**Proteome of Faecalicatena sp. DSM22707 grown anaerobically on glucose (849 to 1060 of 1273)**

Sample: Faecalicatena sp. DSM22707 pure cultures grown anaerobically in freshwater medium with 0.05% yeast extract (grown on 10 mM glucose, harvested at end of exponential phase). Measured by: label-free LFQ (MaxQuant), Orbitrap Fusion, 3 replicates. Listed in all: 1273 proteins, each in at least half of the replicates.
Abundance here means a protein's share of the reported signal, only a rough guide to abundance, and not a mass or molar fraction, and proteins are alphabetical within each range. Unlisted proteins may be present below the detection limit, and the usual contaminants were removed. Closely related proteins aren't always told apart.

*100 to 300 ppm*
• Aldehyde-alcohol dehydrogenase (adhE_3) [A0A174G8H1]
• Subtilisin NAT (aprN) [A0A174LPE5]
• 4-hydroxy-tetrahydrodipicolinate reductase (dapB) [A0A315ZS46]
• Fumarate hydratase class II (fumC) [A0A315ZZR1]
• Elongation factor 4 (lepA) [A0A315ZZM4]
• Macrolide-specific efflux protein macA (macA) [A0A174I4A6]
• Cell shape-determining protein MreB (mreB) [A0A315ZS16]
• Glucosamine-6-phosphate deaminase (nagB) [A0A315ZPH6]
• Magnesium transporter MgtE (SAMN05216529_101104) [A0A316APC7]
• DNA topoisomerase (ATP-hydrolyzing) (SAMN05216529_101252) [A0A316A3I2]
• Ribosomal protein L7Ae (SAMN05216529_101257) [A0A316A4D0]
• Amino acid ABC transporter membrane protein 2, PAAT family (SAMN05216529_101309) [A0A316A2G7]
• Polyphosphate:AMP phosphotransferase (SAMN05216529_101609) [A0A316A6J4]
• Zinc dependent phospholipase C (SAMN05216529_102192) [A0A316A1I6]
• Putative ABC transport system ATP-binding protein (SAMN05216529_102193) [A0A316A3A6]
• Surfactin family lipopeptide synthetase A/lichenysin synthetase A (SAMN05216529_102240) [A0A316AN43]
• Alcohol dehydrogenase YqhD, Fe-dependent ADH family (SAMN05216529_102267) [A0A316A3Y0]
• CoA-substrate-specific enzyme activase, putative (SAMN05216529_102297) [A0A316A1R5]
• Stage 0 sporulation protein A homolog (SAMN05216529_103258) [A0A316A1M3]
• ABC-type multidrug transport system, ATPase component (SAMN05216529_103309) [A0A316A1S7]
• Uncharacterized protein (SAMN05216529_104226) [A0A316AKH3]
• V/A-type H+-transporting ATPase subunit I (SAMN05216529_105253) [A0A315ZWZ4]
• Putative N6-adenine-specific DNA methylase (SAMN05216529_107201) [A0A315ZV67]
• CxxC motif-containing protein (SAMN05216529_107215) [A0A315ZVZ7]
• Amidophosphoribosyltransferase (SAMN05216529_109135) [A0A315ZUX5]
• Arsenate reductase (SAMN05216529_11360) [A0A315ZSG3]
• ATP-dependent DNA helicase (SAMN05216529_11454) [A0A315ZT73]
• PTS system, fructose-specific IIB component (SAMN05216529_11572) [A0A315ZS43]
• Putative protease (SAMN05216529_11736) [A0A315ZQ67]
• Uncharacterized ACR, YkgG family COG1556 (SAMN05216529_11914) [A0A316ACB2]
• Ribonucleoside-triphosphate reductase class III catalytic subunit (SAMN05216529_11936) [A0A315ZRE3]
• Carbohydrate ABC transporter substrate-binding protein, CUT1 family (SAMN05216529_12921) [A0A315ZNI4]
• tRNA (guanine-N(7)-)-methyltransferase (trmB) [A0A315ZXY4]
• Glucose-6-phosphate 1-dehydrogenase (zwf) [A0A315ZRE1]

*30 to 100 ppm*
• N-acetyl-gamma-glutamyl-phosphate reductase (argC) [A0A316ALR5]
• Arginine biosynthesis bifunctional protein ArgJ (argJ) [A0A315ZZN5]
• 3-dehydroquinate synthase (aroB) [A0A315ZN81]
• ATP synthase subunit alpha (atpA_1) [A0A174BEH9]
• Cytidylate kinase (cmk) [A0A316A2V1]
• Cobyric acid synthase (cobQ) [A0A316A3U0]
• Chromosomal replication initiator protein DnaA (dnaA) [A0A315ZMH2]
• 1-deoxy-D-xylulose-5-phosphate synthase (dxs) [A0A316A5I8]
• ADP-dependent glucokinase (ERS852491_01425) [A0A174CTV3]
• Putative glycosyl transferase (ERS852491_03241) [A0A174HP80]
• Signal recognition particle receptor FtsY (ftsY) [A0A316APG1]
• Lipid II isoglutaminyl synthase (glutamine-hydrolyzing) subunit GatD (gatD) [A0A316A401]
• Porphobilinogen deaminase (hemC) [A0A316A5V5]
• Histidinol dehydrogenase (hisD) [A0A316A3R2]
• ATP phosphoribosyltransferase (hisG) [A0A316A679]
• Histidine biosynthesis bifunctional protein HisIE (hisI) [A0A316AQB4]
• Heat-inducible transcription repressor HrcA (hrcA) [A0A316A040]
• 4-hydroxy-3-methylbut-2-enyl diphosphate reductase (ispH) [A0A316AQ83]
• 2-isopropylmalate synthase (leuA) [A0A316A5N1]
• S-ribosylhomocysteine lyase (luxS) [A0A315ZU84]
• Transcriptional regulator MraZ (mraZ) [A0A315ZTC4]
• UDP-N-acetylmuramoyl-tripeptide--D-alanyl-D-alanine ligase (murF) [A0A316A0T8]
• DNA mismatch repair protein MutL (mutL) [A0A316A343]
• Probable endonuclease 4 (nfo) [A0A315ZSF7]
• Formate acetyltransferase (pflB_3) [A0A174KY25]
• Peptide chain release factor 2 (prfB) [A0A315ZNI1]
• Ribokinase (rbsK) [A0A315ZQB8]
• Rqc2 homolog RqcH (rqcH) [A0A316A337]
• Holliday junction branch migration complex subunit RuvA (ruvA) [A0A316A2W1]
• Ribose-binding protein (SAMN05216529_101123) [A0A316A1Z1]
• L-ascorbate metabolism protein UlaG, beta-lactamase superfamily (SAMN05216529_101145) [A0A316A407]
• Uncharacterized protein (SAMN05216529_101155) [A0A316APH6]
• Predicted phospholipase, patatin/cPLA2 family (SAMN05216529_10118) [A0A316A2N5]
• DNA topoisomerase (ATP-hydrolyzing) (SAMN05216529_101253) [A0A316A5L2]
• Uncharacterized protein (SAMN05216529_101296) [A0A316A389]
• Putative lysine transport system permease protein (SAMN05216529_101301) [A0A316A3N2]
• Amino acid ABC transporter ATP-binding protein, PAAT family (SAMN05216529_101302) [A0A316A595]
• Cobalt-precorrin 4 C11-methyltransferase (SAMN05216529_101327) [A0A316A5T7]
• Iron only hydrogenase large subunit, C-terminal domain (SAMN05216529_101357) [A0A316A3V7]
• Aminotransferase (SAMN05216529_10137) [A0A316A2U9]
• Bifunctional folate synthesis protein (SAMN05216529_101374) [A0A316A5H1]
• 23S rRNA (Cytidine1920-2'-O)/16S rRNA (Cytidine1409-2'-O)-methyltransferase (SAMN05216529_101395) [A0A316A2Y8]
• Methionine synthase (SAMN05216529_101404) [A0A316A5J8]
• Rrf2 family protein (SAMN05216529_10141) [A0A316A1Q8]
• L-serine deaminase (SAMN05216529_101413) [A0A316A3Z3]
• Tricarballylate dehydrogenase (SAMN05216529_101440) [A0A316A3M3]
• 16S rRNA pseudouridine516 synthase (SAMN05216529_101473) [A0A316A532]
• Carbohydrate ABC transporter substrate-binding protein, CUT1 family (SAMN05216529_101512) [A0A316AQD9]
• CoA-substrate-specific enzyme activase, putative (SAMN05216529_10153) [A0A316A3M1]
• DNA segregation ATPase FtsK/SpoIIIE, S-DNA-T family (SAMN05216529_101578) [A0A316A4F2]
• UPF0251 protein SAMN05216529_10159 (SAMN05216529_10159) [A0A316A2S3]
• Predicted Fe-Mo cluster-binding protein, NifX family (SAMN05216529_10160) [A0A316A509]
• Deoxyguanosinetriphosphate triphosphohydrolase-like protein (SAMN05216529_101608) [A0A316A4H8]
• cysteine-S-conjugate beta-lyase (SAMN05216529_10221) [A0A316A091]
• Cd(2+)-exporting ATPase (SAMN05216529_102219) [A0A316A0I1]
• CRP/FNR family transcriptional regulator, anaerobic regulatory protein (SAMN05216529_102259) [A0A316A0L9]
• Uncharacterized membrane protein (SAMN05216529_102279) [A0A316A0N8]
• N-acetylglucosaminyldiphosphoundecaprenol N-acetyl-beta-D-mannosaminyltransferase (SAMN05216529_102283) [A0A316A3J4]
• GntR family transcriptional regulator, transcriptional repressor for pyruvate dehydrogenase complex (SAMN05216529_10229) [A0A316A141]
• Pyridoxamine 5'-phosphate oxidase (SAMN05216529_10236) [A0A316A0Q5]
• 16S rRNA (cytosine(967)-C(5))-methyltransferase (SAMN05216529_102374) [A0A316A3T1]
• Thiamine diphosphokinase (SAMN05216529_102380) [A0A316A0Z4]
• Monosaccharide ABC transporter membrane protein, CUT2 family (SAMN05216529_102455) [A0A316A1G6]
• Dihydrofolate reductase (SAMN05216529_102476) [A0A316A1I0]
• Ribose transport system substrate-binding protein (SAMN05216529_10250) [A0A316A161]
• Methyl-accepting chemotaxis protein (SAMN05216529_103108) [A0A315ZZW2]
• Myo-inositol 2-dehydrogenase / D-chiro-inositol 1-dehydrogenase (SAMN05216529_103111) [A0A315ZZ74]
• Myo-inositol 2-dehydrogenase / D-chiro-inositol 1-dehydrogenase (SAMN05216529_103115) [A0A315ZZW1]
• DNA-binding transcriptional regulator, LysR family (SAMN05216529_103178) [A0A316A1E2]
• Methyl-accepting chemotaxis protein (SAMN05216529_103179) [A0A315ZYY8]
• Uncharacterized protein (SAMN05216529_103200) [A0A316A045]
• ATP-binding cassette, subfamily B (SAMN05216529_103205) [A0A316ALK5]
• Replication-associated recombination protein A (SAMN05216529_103213) [A0A315ZZI4]
• Anaerobic ribonucleoside-triphosphate reductase-activating protein (SAMN05216529_10327) [A0A316A1Z9]
• Uncharacterized protein (SAMN05216529_103285) [A0A316ALT7]
• Cobalt-precorrin 5A acetaldehyde-lyase (SAMN05216529_103288) [A0A316A1Q7]
• Ribosome biogenesis GTPase A (SAMN05216529_103324) [A0A316A2T6]
• Aldo/keto reductase (SAMN05216529_10374) [A0A315ZYP7]
• N-acetyltransferase domain-containing protein (SAMN05216529_10399) [A0A315ZZP8]
• Serine protease Do (SAMN05216529_104114) [A0A315ZY30]
• Monosaccharide ABC transporter substrate-binding protein, CUT2 family (SAMN05216529_104118) [A0A315ZYS3]
• Sugar phosphate permease (SAMN05216529_104138) [A0A315ZYU0]
• Simple sugar transport system ATP-binding protein (SAMN05216529_104152) [A0A315ZYP2]
• Carbohydrate ABC transporter ATP-binding protein, CUT1 family (SAMN05216529_104165) [A0A315ZXR3]
• UPF0597 protein SAMN05216529_10421 (SAMN05216529_10421) [A0A315ZYI5]
• DUF951 domain-containing protein (SAMN05216529_104222) [A0A315ZYV7]
• DNA polymerase III subunit alpha (SAMN05216529_10428) [A0A315ZYJ0]
• Xanthine dehydrogenase accessory factor (SAMN05216529_104294) [A0A316A096]
• Colicin V production protein (SAMN05216529_104295) [A0A315ZY28]
• Fructose-6-phosphate aldolase 2 (SAMN05216529_10458) [A0A315ZYL8]
• 4-vinyl reductase 4VR domain-containing protein (SAMN05216529_10471) [A0A315ZYN9]
• Methyl-accepting chemotaxis protein (SAMN05216529_10475) [A0A315ZXH7]
• FAD/FMN-containing dehydrogenase (SAMN05216529_105122) [A0A315ZWK7]
• Kynurenine formamidase (SAMN05216529_105144) [A0A315ZYR8]
• 5-deoxyglucuronate isomerase (SAMN05216529_105205) [A0A315ZXR8]
• Transcriptional regulator, DeoR family (SAMN05216529_105228) [A0A315ZY11]
• DUF3842 family protein (SAMN05216529_105235) [A0A315ZY12]
• ATPase (SAMN05216529_105251) [A0A316A0B6]
• Phosphoesterase (SAMN05216529_105272) [A0A315ZXH0]
• RNA methyltransferase, TrmH family (SAMN05216529_10566) [A0A315ZXK4]
• Glycerol dehydratase, cobalamin-independent, large subunit (SAMN05216529_106113) [A0A315ZWR5]
• Ethanolamine utilization protein EutS (SAMN05216529_106115) [A0A315ZVZ6]
• Propionaldehyde dehydrogenase (SAMN05216529_106119) [A0A315ZWN1]
• Na+-translocating ferredoxin:NAD+ oxidoreductase RNF, RnfC subunit (SAMN05216529_106127) [A0A316AIF8]
• DNA-binding transcriptional regulator of sugar metabolism, DeoR/GlpR family (SAMN05216529_106129) [A0A315ZWN9]
• L-fucose mutarotase (SAMN05216529_106171) [A0A315ZVV1]
• Ribose transport system substrate-binding protein (SAMN05216529_10618) [A0A315ZXI8]
• Anti-sigma factor antagonist (SAMN05216529_106192) [A0A315ZVX3]
• RNA polymerase sigma factor (SAMN05216529_106194) [A0A315ZWY6]
• Nucleoside ABC transporter ATP-binding protein (SAMN05216529_106199) [A0A315ZXZ8]
• DNA-binding transcriptional regulator, GntR family (SAMN05216529_10625) [A0A316AI71]
• Monosaccharide ABC transporter substrate-binding protein, CUT2 family (SAMN05216529_10659) [A0A315ZWG9]
• non-reducing end alpha-L-arabinofuranosidase (SAMN05216529_10670) [A0A315ZXN4]
• D-proline reductase (Dithiol) PrdE (SAMN05216529_107132) [A0A315ZW24]
• N-terminal domain of peptidoglycan hydrolase CwlO-containing protein (SAMN05216529_107165) [A0A315ZV41]
• Glycerol uptake facilitator protein (SAMN05216529_107212) [A0A315ZV76]
• Thioredoxin reductase (SAMN05216529_107214) [A0A315ZX95]
• Putative hydrolases of HD superfamily (SAMN05216529_10785) [A0A316AHL2]
• Selenocysteine-specific elongation factor (SAMN05216529_10792) [A0A315ZXZ4]
• DNA-binding transcriptional regulator, LysR family (SAMN05216529_10793) [A0A315ZV64]
• Alpha-glucosidase (SAMN05216529_108119) [A0A315ZV65]
• Monosaccharide ABC transporter substrate-binding protein, CUT2 family (SAMN05216529_108124) [A0A315ZXE3]
• AraC-type DNA-binding protein (SAMN05216529_108152) [A0A315ZVE3]
• Lectin C-type domain-containing protein (SAMN05216529_10841) [A0A315ZU65]
• ABC-type sugar transport system, substrate-binding protein, contains N-terminal xre family HTH domain (SAMN05216529_10846) [A0A315ZU75]
• Cro/C1-type HTH DNA-binding domain-containing protein (SAMN05216529_10862) [A0A315ZUY8]
• histidine kinase (SAMN05216529_10881) [A0A315ZUA1]
• Predicted oxidoreductase (SAMN05216529_109130) [A0A315ZVT7]
• Transcriptional regulator, CarD family (SAMN05216529_109151) [A0A315ZVW1]
• Sugar kinase of the NBD/HSP70 family, may contain an N-terminal HTH domain (SAMN05216529_110104) [A0A315ZV78]
• NADPH-dependent 2,4-dienoyl-CoA reductase, sulfur reductase (SAMN05216529_11064) [A0A315ZV46]
• Monosaccharide ABC transporter substrate-binding protein, CUT2 family (SAMN05216529_11081) [A0A315ZT76]
• NADPH-dependent glutamate synthase beta chain (SAMN05216529_111127) [A0A315ZSS5]
• 4Fe-4S ferredoxin-type domain-containing protein (SAMN05216529_11182) [A0A315ZSL2]
• Aldo/keto reductase (SAMN05216529_11183) [A0A315ZTC5]
• YbbR domain-containing protein (SAMN05216529_11222) [A0A315ZS21]
• Undecaprenyl-phosphate glucose phosphotransferase (SAMN05216529_11254) [A0A315ZT94]
• Cell envelope-related function transcriptional attenuator common domain-containing protein (SAMN05216529_11257) [A0A315ZS56]
• Arginine/lysine/ornithine decarboxylase (SAMN05216529_1135) [A0A315ZU12]
• Acetyltransferase (GNAT) family protein (SAMN05216529_11371) [A0A315ZTL5]
• DUF5717 domain-containing protein (SAMN05216529_11374) [A0A315ZSX0]
• DUF5716 domain-containing protein (SAMN05216529_11375) [A0A315ZU68]
• Tetratricopeptide repeat protein (SAMN05216529_11376) [A0A315ZRT7]
• Amino acid ABC transporter ATP-binding protein, PAAT family (SAMN05216529_11379) [A0A315ZTP7]
• LemA protein (SAMN05216529_11383) [A0A315ZSL1]
• Glycogen operon protein (SAMN05216529_11393) [A0A315ZSM1]
• Nitroreductase (SAMN05216529_11416) [A0A315ZR34]
• 23S rRNA (Uracil-5-)-methyltransferase RumA (SAMN05216529_11452) [A0A315ZR96]
• Molybdate transport system ATP-binding protein (SAMN05216529_11618) [A0A315ZRL1]
• Ferrous iron transport protein A (SAMN05216529_11624) [A0A315ZR35]
• DUF1490 domain-containing protein (SAMN05216529_11629) [A0A315ZSQ9]
• 2-iminobutanoate/2-iminopropanoate deaminase (SAMN05216529_1165) [A0A315ZRY0]
• Fur family transcriptional regulator, ferric uptake regulator (SAMN05216529_11739) [A0A315ZQT7]
• ATP-binding cassette, subfamily B (SAMN05216529_11755) [A0A315ZQ13]
• Glutamate synthase (Ferredoxin) (SAMN05216529_1179) [A0A315ZRK5]
• Pyruvate phosphate dikinase, PEP/pyruvate binding domain (SAMN05216529_11821) [A0A315ZQF5]
• DNA-directed RNA polymerase subunit P (SAMN05216529_11859) [A0A315ZQG3]
• Biotin synthase (SAMN05216529_11953) [A0A315ZP85]
• tRNA threonylcarbamoyladenosine biosynthesis protein TsaE (SAMN05216529_1199) [A0A315ZQ29]
• Twitching motility protein PilT (SAMN05216529_12116) [A0A315ZPL7]
• Diguanylate cyclase (GGDEF) domain-containing protein (SAMN05216529_1217) [A0A315ZQG7]
• phosphoenolpyruvate--glycerone phosphotransferase (SAMN05216529_12225) [A0A315ZPE3]
• CO or xanthine dehydrogenase, Mo-binding subunit (SAMN05216529_12328) [A0A315ZN82]
• Glutamine synthetase (SAMN05216529_1257) [A0A315ZMR4]
• Uncharacterized protein, UPF0371 family (SAMN05216529_1264) [A0A315ZNN5]
• Pimeloyl-ACP methyl ester carboxylesterase (SAMN05216529_12714) [A0A315ZMU2]
• Isoprenyl transferase (SAMN05216529_12825) [A0A315ZLS0]
• Zinc metalloprotease (SAMN05216529_12828) [A0A315ZMJ8]
• Peptidoglycan binding domain-containing protein (SAMN05216529_12829) [A0A315ZN91]
• Alkyl hydroperoxide reductase C (SAMN05216529_1298) [A0A315ZLC0]
• DNA-binding transcriptional activator of the SARP family (SAMN05216529_1309) [A0A315ZMT6]
• Segregation and condensation protein B (scpB) [A0A316A4Z7]
• Chromosome partition protein Smc (smc) [A0A316A201]
• SsrA-binding protein (smpB) [A0A316A227]
• Polyamine aminopropyltransferase (speE) [A0A315ZRM3]
• Queuine tRNA-ribosyltransferase (tgt) [A0A316A4M9]
• tRNA pseudouridine synthase A (truA) [A0A315ZPW9]
• tRNA N6-adenosine threonylcarbamoyltransferase (tsaD) [A0A315ZRB7]